## Right ventricular proteome in a mouse three-hit HFpEF model compared with chow [1-181 of 362]

Mice received high-fat diet and L-NAME, then two weeks at 10% oxygen. The combination gives features of heart failure with preserved ejection fraction, along with right ventricular hypertrophy and dysfunction. The study links the right ventricular dysfunction to recruitment of myeloid cells and sterile inflammation, rather than to hypoxic pulmonary pressure alone. Right ventricles were compared with those of chow-fed mice in normal air.

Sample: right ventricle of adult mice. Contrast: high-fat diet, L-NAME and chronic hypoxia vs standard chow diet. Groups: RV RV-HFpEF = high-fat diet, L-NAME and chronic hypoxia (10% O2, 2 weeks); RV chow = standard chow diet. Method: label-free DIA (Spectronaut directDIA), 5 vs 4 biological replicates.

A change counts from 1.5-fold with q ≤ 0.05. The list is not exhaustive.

Of 4915 proteins compared, 204 were higher and 158 lower in “RV RV-HFpEF” than in “RV chow”.

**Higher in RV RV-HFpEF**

| Gene name | Protein name | Factor |
| --- | --- | --- |
| Postn | Periostin | 6.1x |
| Mpo | Myeloperoxidase | 5.2x |
| Hmgcs2 | Hydroxymethylglutaryl-CoA synthase, mitochondrial | 4.8x |
| Comp | Cartilage oligomeric matrix protein | 4.2x |
| Lypd8l | EP1 | 4.2x |
| Ube2l6 | Ubiquitin/ISG15-conjugating enzyme E2 L6 | 4.1x |
| Ltf | Lactotransferrin | 4x |
| Retnlg | Resistin-like gamma | 3.8x |
| Chil3 | Chitinase-like protein 3 | 3.7x |
| Rbp7 | Retinoid-binding protein 7 | 3.5x |
| Itih3 | Inter-alpha-trypsin inhibitor heavy chain H3 | 3.5x |
| Col12a1 | Collagen alpha-1(XII) chain | 3.5x |
| H3c2 | Histone H3.2 | 3.2x |
| Arsa | Arylsulfatase A | 3.2x |
| Lgals3 | Galectin-3 | 3.1x |
| Sparc | SPARC | 2.9x |
| Fkbp15 | FK506-binding protein 15 | 2.9x |
| Lyz2 | Lysozyme C-2 | 2.9x |
| Lxn | Latexin | 2.8x |
| Itgam | Integrin alpha-M | 2.8x |
| Kctd12b | Potassium channel tetramerisation domain containing 12b | 2.8x |
| Fn1 | Fibronectin | 2.8x |
| Isg15 | Ubiquitin-like protein ISG15 | 2.8x |
| Cox4i2 | Cytochrome c oxidase subunit 4 isoform 2, mitochondrial | 2.7x |
| Arid1a | AT-rich interactive domain-containing protein 1A | 2.7x |
| Rnase4 | Ribonuclease 4 | 2.7x |
| Saa4 | Serum amyloid A-4 protein | 2.6x |
| Itgb2 | Integrin beta-2 | 2.6x |
| H1-1 | Histone H1.1 | 2.6x |
| Nucb2 | Nucleobindin-2 | 2.6x |
| Ppic | Peptidyl-prolyl cis-trans isomerase C | 2.6x |
| Pycr2 | Pyrroline-5-carboxylate reductase 2 | 2.5x |
| S100a11 | Protein S100-A11 | 2.5x |
| Capg | Capping actin protein, gelsolin like | 2.5x |
| Phgdh | D-3-phosphoglycerate dehydrogenase | 2.5x |
| C1qc | Complement C1q subcomponent subunit C | 2.5x |
| Hmgb2 | High mobility group protein B2 | 2.4x |
| Cd44 | CD44 antigen | 2.4x |
| Apoa4 | Apolipoprotein A-IV | 2.4x |
| Nucks1 | Nuclear ubiquitous casein and cyclin-dependent kinase substrate 1 | 2.4x |
| Dbn1 | Drebrin | 2.4x |
| Btnl9 | Butyrophilin-like protein 9 | 2.3x |
| Rac2 | Ras-related C3 botulinum toxin substrate 2 | 2.3x |
| Mup20 | Major urinary protein 20 | 2.3x |
| Vcan | Versican core protein | 2.3x |
| Sparcl1 | SPARC-like protein 1 | 2.3x |
| Igfbp7 | Insulin-like growth factor-binding protein 7 | 2.2x |
| Fabp5 | Fatty acid-binding protein 5 | 2.2x |
| Gbp7 | Guanylate-binding protein 7 | 2.2x |
| Anxa1 | Annexin A1 | 2.2x |
| Lgals3bp | Galectin-3-binding protein | 2.1x |
| Ptpn6 | Tyrosine-protein phosphatase non-receptor type 6 | 2.1x |
| Pcolce | Procollagen C-endopeptidase enhancer 1 | 2.1x |
| P3h1 | Prolyl 3-hydroxylase 1 | 2.1x |
| Ap3s1 | AP-3 complex subunit sigma-1 | 2.1x |
| Pdk4 | [Pyruvate dehydrogenase (acetyl-transferring)] kinase isozyme 4, mitochondrial | 2.1x |
| Trim47 | E3 ubiquitin-protein ligase TRIM47 | 2.1x |
| Cotl1 | Coactosin-like protein | 2.1x |
| H1-5 | Histone H1.5 | 2x |
| Tpm4 | Tropomyosin alpha-4 chain | 2x |
| S100a4 | Protein S100-A4 | 2x |
| Tagln2 | Transgelin-2 | 2x |
| Golim4 | Golgi integral membrane protein 4 | 2x |
| Pfkp | ATP-dependent 6-phosphofructokinase, platelet type | 2x |
| Rigi | Antiviral innate immune response receptor RIG-I | 2x |
| Fscn1 | Fascin | 2x |
| Npl | N-acetylneuraminate lyase | 2x |
| Myh9 | Myosin-9 | 2x |
| Ptgis | Prostacyclin synthase | 2x |
| Ifit3 | Interferon-induced protein with tetratricopeptide repeats 3 | 2x |
| Lcp1 | Plastin-2 | 2x |
| Glipr2 | Golgi-associated plant pathogenesis-related protein 1 | 2x |
| Plod3 | Multifunctional procollagen lysine hydroxylase and glycosyltransferase LH3 | 2x |
| Fkbp10 | Peptidyl-prolyl cis-trans isomerase FKBP10 | 1.9x |
| Ugdh | UDP-glucose 6-dehydrogenase | 1.9x |
| Vim | Vimentin | 1.9x |
| Myl1 | Myosin light chain 1/3, skeletal muscle isoform | 1.9x |
| Hcls1 | Hematopoietic lineage cell-specific protein | 1.9x |
| Emilin1 | EMILIN-1 | 1.9x |
| Fbln2 | Fibulin-2 | 1.9x |
| Gpc6 | Glypican-6 | 1.9x |
| Flnb | Filamin-B | 1.9x |
| Parp10 | Protein mono-ADP-ribosyltransferase PARP10 | 1.9x |
| Gclm | Glutamate--cysteine ligase regulatory subunit | 1.9x |
| Arhgdib | Rho GDP-dissociation inhibitor 2 | 1.9x |
| C1qb | Complement C1q subcomponent subunit B | 1.9x |
| Rnf213 | E3 ubiquitin-protein ligase RNF213 | 1.9x |
| Itih1 | Inter-alpha-trypsin inhibitor heavy chain H1 | 1.9x |
| Ikbip | Inhibitor of nuclear factor kappa-B kinase-interacting protein | 1.9x |

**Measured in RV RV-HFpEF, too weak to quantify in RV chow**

| Symbol | Protein name | Replicates detected |
| --- | --- | --- |
| Scarb1 | Scavenger receptor class B member 1 | 4/5 |
| Apcs | Serum amyloid P-component | 4/5 |
| Casp3 | Caspase-3 | 5/5 |
| Efemp2 | EGF-containing fibulin-like extracellular matrix protein 2 | 4/5 |

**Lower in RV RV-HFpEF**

| Symbol | Description | Factor |
| --- | --- | --- |
| Aldob | Fructose-bisphosphate aldolase B | 4.1x |
| Larp1b | La ribonucleoprotein 1B | 3.6x |
| Pcsk1n | ProSAAS | 3.5x |
| Gcat | 2-amino-3-ketobutyrate coenzyme A ligase, mitochondrial | 3x |
| Abat | 4-aminobutyrate aminotransferase, mitochondrial | 2.8x |
| Plcd3 | 1-phosphatidylinositol 4,5-bisphosphate phosphodiesterase delta-3 | 2.5x |
| Chchd10 | Coiled-coil-helix-coiled-coil-helix domain containing 10 | 2.5x |
| Snap91 | Clathrin coat assembly protein AP180 | 2.4x |
| Ldhd | Probable D-lactate dehydrogenase, mitochondrial | 2.4x |
| Epm2a | Laforin | 2.3x |
| Alpl | Alkaline phosphatase, tissue-nonspecific isozyme | 2.3x |
| Tomm6 | Mitochondrial import receptor subunit TOM6 homolog | 2.2x |
| Idi1 | Isopentenyl-diphosphate Delta-isomerase 1 | 2.2x |
| Inmt | Indolethylamine N-methyltransferase | 2.2x |
| Echdc2 | Enoyl-CoA hydratase domain-containing protein 2, mitochondrial | 2.2x |
| Them4 | Acyl-coenzyme A thioesterase THEM4 | 2.1x |
| Ogdhl | oxoglutarate dehydrogenase (succinyl-transferring) | 2.1x |
| Fam174b | Membrane protein FAM174B | 2x |
| Osgepl1 | tRNA N6-adenosine threonylcarbamoyltransferase, mitochondrial | 2x |
| Tmod4 | Tropomodulin-4 | 2x |
| Zbed5 | SCAN domain containing 3 | 2x |
| Mcat | Malonyl-CoA-acyl carrier protein transacylase, mitochondrial | 2x |
| Gpsm1 | G-protein-signaling modulator 1 | 2x |
| Lsmem2 | Leucine-rich single-pass membrane protein 2 | 2x |
| Mospd1 | Motile sperm domain-containing protein 1 | 1.9x |
| Hsd11b1 | 11-beta-hydroxysteroid dehydrogenase 1 | 1.9x |
| Slc25a19 | Mitochondrial thiamine pyrophosphate carrier | 1.9x |
| Coq10a | Coenzyme Q10A | 1.9x |
| Sqor | Sulfide:quinone oxidoreductase, mitochondrial | 1.9x |
| Aqp1 | Aquaporin-1 | 1.9x |
| Ociad2 | OCIA domain-containing protein 2 | 1.9x |
| Abhd11 | sn-1-specific diacylglycerol lipase ABHD11 | 1.9x |
| Fam185a | Protein FAM185A | 1.9x |
| Q9CWB7 | Glutaredoxin-like protein C5orf63 homolog | 1.9x |
| Shmt1 | Serine hydroxymethyltransferase, cytosolic | 1.8x |
| Lsmem1 | Leucine-rich single-pass membrane protein 1 | 1.8x |
| Gcdh | Glutaryl-CoA dehydrogenase, mitochondrial | 1.8x |
| Cd200 | OX-2 membrane glycoprotein | 1.8x |
| Mylk3 | Myosin light chain kinase 3 | 1.8x |
| Sema4b | Semaphorin-4B | 1.8x |
| Kyat3 | Kynurenine--oxoglutarate transaminase 3 | 1.8x |
| Fth1 | Ferritin heavy chain | 1.8x |
| Acy3 | N-acyl-aromatic-L-amino acid amidohydrolase (carboxylate-forming) | 1.8x |
| L2hgdh | L-2-hydroxyglutarate dehydrogenase, mitochondrial | 1.8x |
| Mto1 | 5-taurinomethyluridine-[tRNA] synthase subunit MTO1, mitochondrial | 1.8x |
| Mmab | Corrinoid adenosyltransferase MMAB | 1.8x |
| Bckdha | 2-oxoisovalerate dehydrogenase subunit alpha | 1.8x |
| Syp | Synaptophysin | 1.8x |
| Plin3 | Perilipin-3 | 1.8x |
| Coq5 | 2-methoxy-6-polyprenyl-1,4-benzoquinol methylase, mitochondrial | 1.8x |
| Pcx | Pyruvate carboxylase | 1.7x |
| Dbt | Lipoamide acyltransferase component of branched-chain alpha-keto acid dehydrogenase complex, mitochondrial | 1.7x |
| Cxadr | Coxsackievirus and adenovirus receptor homolog | 1.7x |
| Fmo5 | Flavin-containing monooxygenase 5 | 1.7x |
| Ethe1 | Persulfide dioxygenase ETHE1, mitochondrial | 1.7x |
| Ppp1r14c | Protein phosphatase 1 regulatory subunit 14C | 1.7x |
| Wnk2 | Serine/threonine-protein kinase WNK2 | 1.7x |
| Aldh4a1 | Delta-1-pyrroline-5-carboxylate dehydrogenase, mitochondrial | 1.7x |
| Ddt | D-dopachrome decarboxylase | 1.7x |
| Prkab2 | 5'-AMP-activated protein kinase subunit beta-2 | 1.7x |
| Abhd18 | Protein ABHD18 | 1.7x |
| Mapk12 | Mitogen-activated protein kinase 12 | 1.7x |
| Gstm4 | Glutathione S-transferase Mu 4 | 1.7x |
| Pdp2 | [Pyruvate dehydrogenase [acetyl-transferring]]-phosphatase 2, mitochondrial | 1.7x |
| Fn3k | Fructosamine-3-kinase | 1.7x |
| Bckdhb | 2-oxoisovalerate dehydrogenase subunit beta, mitochondrial | 1.7x |
| Nefm | Neurofilament medium polypeptide | 1.7x |
| Sirt3 | NAD-dependent protein deacetylase sirtuin-3 | 1.7x |
| Acadsb | Short/branched chain specific acyl-CoA dehydrogenase, mitochondrial | 1.7x |
| Ivd | Isovaleryl-CoA dehydrogenase, mitochondrial | 1.7x |
| Atp1a2 | Sodium/potassium-transporting ATPase subunit alpha-2 | 1.7x |
| Coq4 | Ubiquinone biosynthesis protein COQ4 homolog, mitochondrial | 1.7x |
| L3hypdh | Trans-L-3-hydroxyproline dehydratase | 1.7x |
| Gatd3 | Glutamine amidotransferase-like class 1 domain-containing protein 3, mitochondrial | 1.7x |
| Abcc8 | ATP-binding cassette, sub-family C (CFTR/MRP), member 8 | 1.7x |
| Msrb2 | Methionine-R-sulfoxide reductase B2, mitochondrial | 1.7x |
| Acy1 | Aminoacylase-1 | 1.7x |
| Ca14 | Carbonic anhydrase 14 | 1.7x |
| Cmc4 | Cx9C motif-containing protein 4 | 1.7x |
| Kcnj11 | ATP-sensitive inward rectifier potassium channel 11 | 1.7x |
| Ndufaf6 | NADH dehydrogenase (ubiquinone) complex I, assembly factor 6 | 1.7x |
| Hint2 | Adenosine 5'-monophosphoramidase HINT2 | 1.7x |
| Exog | Nuclease EXOG, mitochondrial | 1.7x |
| Coq9 | Ubiquinone biosynthesis protein COQ9, mitochondrial | 1.7x |
| Myom2 | Myomesin 2 | 1.6x |
| Hmgcl | Hydroxymethylglutaryl-CoA lyase, mitochondrial | 1.6x |
| Hnmt | Histamine N-methyltransferase | 1.6x |
| Tha1 | L-threonine aldolase | 1.6x |

Matrix and fibrosis proteins rise: periostin, cartilage oligomeric matrix protein, collagen XII, SPARC and fibronectin. Myeloid cell proteins also increase, including myeloperoxidase, lactotransferrin, resistin-like gamma, Chil3, lysozyme and Itgam. These fit with immune cell recruitment and tissue remodelling. The hypoxia-inducible cytochrome c oxidase subunit Cox4i2 goes up, while many mitochondrial enzymes go down. Some plasma proteins, such as serum amyloid A-4 and Itih3, also rise and may reflect blood in the tissue.